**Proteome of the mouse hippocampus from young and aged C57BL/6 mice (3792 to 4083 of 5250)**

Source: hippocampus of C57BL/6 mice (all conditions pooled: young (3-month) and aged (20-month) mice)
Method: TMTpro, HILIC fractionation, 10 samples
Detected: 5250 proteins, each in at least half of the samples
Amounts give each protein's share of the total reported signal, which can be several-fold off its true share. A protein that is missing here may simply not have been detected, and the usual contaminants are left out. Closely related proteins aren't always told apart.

| symbol | protein name | amount (ppm) |
| --- | --- | --- |
| Rab3b | Ras-related protein Rab-3B | 35 |
| Tcp11l1 | T-complex protein 11-like protein 1 | 35 |
| Specc1l | Cytospin-A | 35 |
| Pofut2 | GDP-fucose protein O-fucosyltransferase 2 | 35 |
| Ndufa3 | NADH dehydrogenase [ubiquinone] 1 alpha subcomplex subunit 3 | 35 |
| Hscb | Iron-sulfur cluster co-chaperone protein HscB | 35 |
| Spock1 | Testican-1 | 35 |
| Ube2r2 | Ubiquitin-conjugating enzyme E2 R2 | 35 |
| Trp53i11 | Tumor protein p53-inducible protein 11 | 35 |
| Pcbd2 | Pterin-4-alpha-carbinolamine dehydratase 2 | 35 |
| Chchd4 | Mitochondrial intermembrane space import and assembly protein 40 | 35 |
| Sorbs3 | Vinexin | 35 |
| Adgrg1 | Adhesion G-protein coupled receptor G1 | 35 |
| Chchd2 | Coiled-coil-helix-coiled-coil-helix domain-containing protein 2 | 35 |
| Rgs12 | Regulator of G-protein signaling 12 | 35 |
| Dguok | Deoxyguanosine kinase, mitochondrial | 35 |
| Scaper | S phase cyclin A-associated protein in the ER | 35 |
| Strip2 | Striatin-interacting proteins 2 | 35 |
| Fam168a | Protein FAM168A | 35 |
| Ndufaf4 | NADH dehydrogenase [ubiquinone] 1 alpha subcomplex assembly factor 4 | 35 |
| Rbmx | RNA-binding motif protein, X chromosome | 35 |
| Pnck | Calcium/calmodulin-dependent protein kinase type 1B | 35 |
| Mrpl24 | Large ribosomal subunit protein uL24m | 35 |
| Cnot4 | CCR4-NOT transcription complex subunit 4 | 35 |
| Mtmr3 | Phosphatidylinositol-3,5-bisphosphate 3-phosphatase MTMR3 | 35 |
| Aida | Axin interactor, dorsalization-associated protein | 34 |
| Fbxl4 | F-box/LRR-repeat protein 4 | 34 |
| Arpp21 | cAMP-regulated phosphoprotein 21 | 34 |
| Rapgef1 | CRK SH3-binding GNRP | 34 |
| Ufsp2 | Ufm1-specific protease 2 | 34 |
| Prkar1b | cAMP-dependent protein kinase type I-beta regulatory subunit | 34 |
| Mmaa | Methylmalonic aciduria type A homolog, mitochondrial | 34 |
| Galk1 | Galactokinase | 34 |
| Rpap3 | RNA polymerase II-associated protein 3 | 34 |
| Anks1a | Ankyrin repeat and SAM domain-containing protein 1A | 34 |
| Lrfn5 | Leucine-rich repeat and fibronectin type-III domain-containing protein 5 | 34 |
| Rabggtb | Geranylgeranyl transferase type-2 subunit beta | 34 |
| Rbx1 | E3 ubiquitin-protein ligase RBX1 | 34 |
| Thoc3 | THO complex subunit 3 | 34 |
| Eif1/Eif1b | Eukaryotic translation initiation factor 1 | 34 |
| Gpc5 | Glypican-5 | 34 |
| Yy1 | Transcriptional repressor protein YY1 | 34 |
| Pla2g15 | Lysosomal phospholipase A and acyltransferase | 34 |
| Rbak/Znf12/Znf354c/… | RB-associated KRAB zinc finger protein | 34 |
| Gria4 | Glutamate receptor | 34 |
| Hdac4 | Histone deacetylase 4 | 34 |
| Noct | Nocturnin | 34 |
| Rabif | Guanine nucleotide exchange factor MSS4 | 34 |
| Tbrg4 | FAST kinase domain-containing protein 4 | 34 |
| Ttpal | Alpha-tocopherol transfer protein-like | 34 |
| Ranbp9 | Ran-binding protein 9 | 34 |
| Dock5 | Dedicator of cytokinesis protein 5 | 34 |
| Osgep | tRNA N6-adenosine threonylcarbamoyltransferase | 34 |
| Fbxl20 | F-box/LRR-repeat protein 20 | 34 |
| Ap3m1 | AP-3 complex subunit mu-1 | 34 |
| Lama4 | Laminin subunit alpha-4 | 34 |
| Ankib1 | Ankyrin repeat and IBR domain-containing protein 1 | 34 |
| Qrsl1 | Glutamyl-tRNA(Gln) amidotransferase subunit A, mitochondrial | 34 |
| Psen1 | Presenilin-1 | 34 |
| Cpox | Oxygen-dependent coproporphyrinogen-III oxidase, mitochondrial | 34 |
| Mpc2 | Mitochondrial pyruvate carrier 2 | 34 |
| Arl2 | ADP-ribosylation factor-like protein 2 | 34 |
| Des | Desmin | 34 |
| Gng5 | Guanine nucleotide-binding protein G(I)/G(S)/G(O) subunit gamma-5 | 34 |
| Cntnap4 | Contactin-associated protein-like 4 | 34 |
| Rragb/Rraga | Ras-related GTP-binding protein B | 33 |
| Rmdn2 | Regulator of microtubule dynamics protein 2 | 33 |
| Chd2 | Chromodomain-helicase-DNA-binding protein 2 | 33 |
| Cd82 | CD82 antigen | 33 |
| Erich5 | Glutamate-rich protein 5 | 33 |
| Cnbp | CCHC-type zinc finger nucleic acid binding protein | 33 |
| Stag2 | Cohesin subunit SA-2 | 33 |
| Phlpp1 | PH domain leucine-rich repeat-containing protein phosphatase 1 | 33 |
| Srpk1 | SRSF protein kinase 1 | 33 |
| Foxg1 | Forkhead box protein G1 | 33 |
| Tmem106b | Transmembrane protein 106B | 33 |
| Mdp1 | Magnesium-dependent phosphatase 1 | 33 |
| Psmb8 | Proteasome subunit beta type-8 | 33 |
| Qrich1 | Transcriptional regulator QRICH1 | 33 |
| Extl2 | Exostosin-like 2 | 33 |
| Trappc3 | Trafficking protein particle complex subunit 3 | 33 |
| Coasy | Bifunctional coenzyme A synthase | 33 |
| Kcnip4 | Kv channel-interacting protein 4 | 33 |
| Tle1/Tle4 | Transducin-like enhancer protein 1 | 33 |
| Arc | Activity-regulated cytoskeleton-associated protein | 33 |
| Nrbp1 | Nuclear receptor-binding protein | 33 |
| Prkab1 | 5'-AMP-activated protein kinase subunit beta-1 | 33 |
| Fkbp1b | Peptidyl-prolyl cis-trans isomerase FKBP1B | 33 |
| Atp5mg | ATP synthase F(0) complex subunit g, mitochondrial | 33 |
| Ewsr1 | RNA-binding protein EWS | 33 |
| Fxyd1 | Phospholemman | 33 |
| Galk2 | N-acetylgalactosamine kinase | 33 |
| Tigar | Fructose-2,6-bisphosphatase TIGAR | 33 |
| Slc25a51 | Mitochondrial nicotinamide adenine dinucleotide transporter SLC25A51 | 33 |
| Ythdf2 | YTH domain-containing family protein 2 | 33 |
| Vps39 | Vam6/Vps39-like protein | 32 |
| Ankrd29 | Ankyrin repeat domain 29 | 32 |
| Gng13 | Guanine nucleotide-binding protein G(I)/G(S)/G(O) subunit gamma-13 | 32 |
| Arsa | Arylsulfatase A | 32 |
| Epha7 | Ephrin type-A receptor 7 | 32 |
| Map1lc3b | Microtubule-associated protein 1 light chain 3 beta | 32 |
| Ikbkb | Inhibitor of nuclear factor kappa-B kinase subunit beta | 32 |
| Ubqln4 | Ubiquilin-4 | 32 |
| Pam16 | Mitochondrial import inner membrane translocase subunit TIM16 | 32 |
| Ndufaf7 | Protein arginine methyltransferase NDUFAF7, mitochondrial | 32 |
| Lrba | Lipopolysaccharide-responsive and beige-like anchor protein | 32 |
| Psme3ip1 | PSME3-interacting protein | 32 |
| Cpeb4 | Cytoplasmic polyadenylation element-binding protein 4 | 32 |
| Cstf3 | Cleavage stimulation factor subunit 3 | 32 |
| Cplx3 | Complexin-3 | 32 |
| P4ha1 | Prolyl 4-hydroxylase subunit alpha-1 | 32 |
| Cmbl | Carboxymethylenebutenolidase homolog | 32 |
| Tmeff1 | Tomoregulin-1 | 32 |
| Gnai3 | Guanine nucleotide-binding protein G(i) subunit alpha-3 | 32 |
| Zc3h14 | Zinc finger CCCH domain-containing protein 14 | 32 |
| Dync2h1 | Cytoplasmic dynein 2 heavy chain 1 | 32 |
| Nt5c3b | 7-methylguanosine phosphate-specific 5'-nucleotidase | 32 |
| Mrpl58 | Large ribosomal subunit protein mL62 | 32 |
| Cars2 | Probable cysteine--tRNA ligase, mitochondrial | 32 |
| Ephb3/Ephb1 | Ephrin type-B receptor 3 | 32 |
| Brinp2 | BMP/retinoic acid-inducible neural-specific protein 2 | 32 |
| Chmp6 | Charged multivesicular body protein 6 | 32 |
| Bles03 | UPF0696 protein C11orf68 homolog | 32 |
| Mms19 | MMS19 nucleotide excision repair protein homolog | 32 |
| Baz1b | Tyrosine-protein kinase BAZ1B | 32 |
| Stk25 | Serine/threonine-protein kinase 25 | 32 |
| R3hdm1 | R3H domain containing 1 | 32 |
| Kpna6 | Importin subunit alpha-7 | 32 |
| Rnf20 | E3 ubiquitin-protein ligase BRE1A | 32 |
| Grik3 | Glutamate receptor ionotropic, kainate 3 | 32 |
| Pcna | Proliferating cell nuclear antigen | 32 |
| Polr2c | DNA-directed RNA polymerase II subunit RPB3 | 32 |
| Atp8a2 | Phospholipid-transporting ATPase IB | 32 |
| Cacnb4 | Voltage-dependent L-type calcium channel subunit beta-4 | 32 |
| Aldh1a2/Aldh1a3 | Retinal dehydrogenase 2 | 31 |
| Selenof | Selenoprotein F | 31 |
| Sgpl1 | Sphingosine-1-phosphate lyase 1 | 31 |
| Pcdh10 | OL-protocadherin isoform | 31 |
| Pycr3 | Pyrroline-5-carboxylate reductase 3 | 31 |
| Unc5c | Netrin receptor UNC5C | 31 |
| Garnl3 | GTPase-activating Rap/Ran-GAP domain-like protein 3 | 31 |
| Clcn7 | H(+)/Cl(-) exchange transporter 7 | 31 |
| Slc13a3 | Na(+)/dicarboxylate cotransporter 3 | 31 |
| Rrp1 | Ribosomal RNA processing protein 1 homolog A | 31 |
| Myrip | Rab effector MyRIP | 31 |
| Sh3pxd2a | SH3 and PX domain-containing protein 2A | 31 |
| Itih2 | Inter-alpha-trypsin inhibitor heavy chain H2 | 31 |
| Ubl4a | Ubiquitin-like protein 4A | 31 |
| Syt5 | Synaptotagmin-5 | 31 |
| Supt6h | Transcription elongation factor SPT6 | 31 |
| Crip1 | Cysteine-rich protein 1 | 31 |
| Atg4c | Cysteine protease ATG4C | 31 |
| Dmac2l | ATP synthase subunit s, mitochondrial | 31 |
| Foxred1 | FAD-dependent oxidoreductase domain-containing protein 1 | 31 |
| Pisd | Phosphatidylserine decarboxylase proenzyme, mitochondrial | 31 |
| Htatip2 | Protein HTATIP2 | 31 |
| Prrc1 | Protein PRRC1 | 31 |
| Ppp1r16a | Protein phosphatase 1 regulatory subunit 16A | 31 |
| Slc20a1 | Sodium-dependent phosphate transporter 1 | 31 |
| C1ql3 | Complement C1q-like protein 3 | 31 |
| Lyn | Tyrosine-protein kinase Lyn | 31 |
| Ipo11 | Importin-11 | 31 |
| Dennd1a | DENN domain-containing protein 1A | 31 |
| Ctbp2 | C-terminal-binding protein 2 | 31 |
| Slc13a5 | Na(+)/citrate cotransporter | 31 |
| Rmc1 | Regulator of MON1-CCZ1 complex | 31 |
| IntS13 | Integrator complex subunit 13 | 31 |
| Phf14 | PHD finger protein 14 | 31 |
| Mrpl3 | Large ribosomal subunit protein uL3m | 31 |
| Tmem94 | Transmembrane protein 94 | 31 |
| Rtn4ip1 | NAD(P)H oxidoreductase RTN4IP1, mitochondrial | 31 |
| Ankmy2 | Ankyrin repeat and MYND domain-containing protein 2 | 31 |
| Mrps18a | Large ribosomal subunit protein mL66 | 31 |
| Rmnd1 | Required for meiotic nuclear division protein 1 homolog | 31 |
| Eif2b4 | Translation initiation factor eIF2B subunit delta | 31 |
| Trappc6b | Trafficking protein particle complex subunit 6B | 30 |
| Ube2e2 | Ubiquitin-conjugating enzyme E2 E2 | 30 |
| Smarcal1 | SWI/SNF-related matrix-associated actin-dependent regulator of chromatin subfamily A-like protein 1 | 30 |
| Hid1 | Protein HID1 | 30 |
| Nectin3 | Nectin-3 | 30 |
| Prkag1 | 5'-AMP-activated protein kinase subunit gamma-1 | 30 |
| Flrt3 | Leucine-rich repeat transmembrane protein FLRT3 | 30 |
| Abhd11 | sn-1-specific diacylglycerol lipase ABHD11 | 30 |
| Nf2 | Merlin | 30 |
| Nhsl1 | NHS-like protein 1 | 30 |
| Rps6ka1 | Ribosomal protein S6 kinase alpha-1 | 30 |
| Fam219a | Protein FAM219A | 30 |
| Gm2a | Ganglioside GM2 activator | 30 |
| Chdh | Choline dehydrogenase, mitochondrial | 30 |
| Zswim8 | Zinc finger SWIM domain-containing protein 8 | 30 |
| Lamtor1 | Ragulator complex protein LAMTOR1 | 30 |
| Ube2g1 | Ubiquitin-conjugating enzyme E2 G1 | 30 |
| Cryzl2 | Quinone oxidoreductase-like protein 2 | 30 |
| Ppp1r16b | Protein phosphatase 1 regulatory inhibitor subunit 16B | 30 |
| Ppp1r1a | Protein phosphatase 1 regulatory subunit 1A | 30 |
| Tspan9 | Tetraspanin-9 | 30 |
| Rgs6 | Regulator of G-protein signaling 6 | 30 |
| Hcls1 | Hematopoietic lineage cell-specific protein | 30 |
| Rasgef1a | RasGEF domain family, member 1A | 30 |
| Clcc1 | Chloride channel CLIC-like protein 1 | 30 |
| Tacc2 | Transforming acidic coiled-coil-containing protein 2 | 30 |
| Nup35 | Nucleoporin NUP35 | 30 |
| Sap30bp | SAP30-binding protein | 30 |
| Nfat5 | Nuclear factor of activated T-cells 5 | 30 |
| Parva | Alpha-parvin | 30 |
| Cic | Protein capicua homolog | 30 |
| Irgm1 | Immunity-related GTPase family M protein 1 | 30 |
| Akap8 | A-kinase anchor protein 8 | 30 |
| Cpsf2 | Cleavage and polyadenylation specificity factor subunit 2 | 30 |
| Adck1 | AarF domain-containing protein kinase 1 | 30 |
| Aagab | Alpha- and gamma-adaptin-binding protein p34 | 30 |
| Irs2 | Insulin receptor substrate 2 | 30 |
| Bola1 | BolA-like protein 1 | 30 |
| Fbxo21 | F-box only protein 21 | 30 |
| Pde6d | Retinal rod rhodopsin-sensitive cGMP 3',5'-cyclic phosphodiesterase subunit delta | 30 |
| Bcl2l1 | Bcl-2-like protein 1 | 30 |
| Ergic3 | Endoplasmic reticulum-Golgi intermediate compartment protein 3 | 30 |
| Pbxip1 | Pre-B-cell leukemia transcription factor-interacting protein 1 | 30 |
| Pi4kb | Phosphatidylinositol 4-kinase beta | 30 |
| Msto1 | Protein misato homolog 1 | 30 |
| Lrsam1 | E3 ubiquitin-protein ligase LRSAM1 | 30 |
| Hm13 | Signal peptide peptidase | 30 |
| Mrpl22 | Large ribosomal subunit protein uL22m | 30 |
| Tbc1d10a | TBC1 domain family member 10A | 30 |
| Ankrd34a | Ankyrin repeat domain 34A | 29 |
| Ubac1 | Ubiquitin-associated domain-containing protein 1 | 29 |
| Eloc | Elongin-C | 29 |
| Tomm20 | Mitochondrial import receptor subunit TOM20 homolog | 29 |
| R3hdm2 | R3H domain-containing protein 2 | 29 |
| Slc7a11 | Cystine/glutamate transporter | 29 |
| Slc33a1 | Acetyl-coenzyme A transporter 1 | 29 |
| Ap3s2 | AP-3 complex subunit sigma-2 | 29 |
| Pld1 | Phospholipase D1 | 29 |
| Nucb2 | Nucleobindin-2 | 29 |
| Mob4 | MOB-like protein phocein | 29 |
| Tpp1 | Tripeptidyl-peptidase 1 | 29 |
| Timm50 | Mitochondrial import inner membrane translocase subunit TIM50 | 29 |
| Adi1 | Acireductone dioxygenase | 29 |
| Nfia | Nuclear factor 1 A-type | 29 |
| Wnk3 | Serine/threonine-protein kinase WNK3 | 29 |
| Wdr45b | WD repeat domain phosphoinositide-interacting protein 3 | 29 |
| Gfod1 | Glucose-fructose oxidoreductase domain-containing protein 1 | 29 |
| Vldlr | Very low-density lipoprotein receptor | 29 |
| Rps17 | Small ribosomal subunit protein eS17 | 29 |
| Spcs3 | Signal peptidase complex subunit 3 | 29 |
| Chrm1 | Muscarinic acetylcholine receptor M1 | 29 |
| Fdx2 | Ferredoxin-2, mitochondrial | 29 |
| Ptprn | Receptor-type tyrosine-protein phosphatase-like N | 29 |
| Lypla2 | Acyl-protein thioesterase 2 | 29 |
| Drg1 | Developmentally-regulated GTP-binding protein 1 | 29 |
| Aktip | AKT-interacting protein | 29 |
| Efnb1 | Ephrin-B1 | 29 |
| Coro6 | Coronin-6 | 29 |
| Ddx3y | ATP-dependent RNA helicase DDX3Y | 29 |
| Larp4 | La-related protein 4 | 29 |
| Msh2 | DNA mismatch repair protein Msh2 | 29 |
| Psph | Phosphoserine phosphatase | 29 |
| Pigs | GPI-anchor transamidase component PIGS | 29 |
| Ranbp6 | Ran-binding protein 6 | 29 |
| Gstk1 | Glutathione S-transferase kappa 1 | 29 |
| Chd5 | Chromodomain-helicase-DNA-binding protein 5 | 29 |
| Hbs1l | HBS1-like protein | 29 |
| Endog | Endonuclease G, mitochondrial | 29 |
| Lrrc8b | Volume-regulated anion channel subunit LRRC8B | 28 |
| Sec14l1 | SEC14-like protein 1 | 28 |
| Parn | Poly(A)-specific ribonuclease PARN | 28 |
| Cdc27 | Cell division cycle protein 27 homolog | 28 |
| Dpp7 | Dipeptidyl peptidase 2 | 28 |
| Atg5 | Autophagy protein 5 | 28 |
| Vamp4 | Vesicle-associated membrane protein 4 | 28 |
| Ugt8 | 2-hydroxyacylsphingosine 1-beta-galactosyltransferase | 28 |
| Cntn3 | Contactin-3 | 28 |
| Commd3 | COMM domain-containing protein 3 | 28 |
| Gba1 | Lysosomal acid glucosylceramidase | 28 |
| 5730455P16Rik | Protein Njmu-R1 | 28 |
| Nek9 | Serine/threonine-protein kinase Nek9 | 28 |
| Sco2 | Protein SCO2 homolog, mitochondrial | 28 |
| Wdr35 | WD repeat-containing protein 35 | 28 |
| Il1rapl1 | Interleukin-1 receptor accessory protein-like 1 | 28 |
| Commd10 | COMM domain-containing protein 10 | 28 |
| Ctif | CBP80/20-dependent translation initiation factor | 28 |
| Cmip | C-Maf-inducing protein | 28 |
| Nudt18 | 8-oxo-dGDP phosphatase NUDT18 | 28 |
| Slc43a2 | Large neutral amino acids transporter small subunit 4 | 28 |
| Hmg20a | High mobility group protein 20A | 28 |
| Vwa1 | von Willebrand factor A domain-containing protein 1 | 28 |
| Prpf38a | Pre-mRNA-splicing factor 38A | 28 |
| Npc2 | NPC intracellular cholesterol transporter 2 | 28 |
| Napepld | N-acyl-phosphatidylethanolamine-hydrolyzing phospholipase D | 28 |
| Ppp4c | Serine/threonine-protein phosphatase 4 catalytic subunit | 28 |
| Rnf2/Ring1 | E3 ubiquitin-protein ligase RING2 | 28 |
| Cavin2 | Caveolae-associated protein 2 | 28 |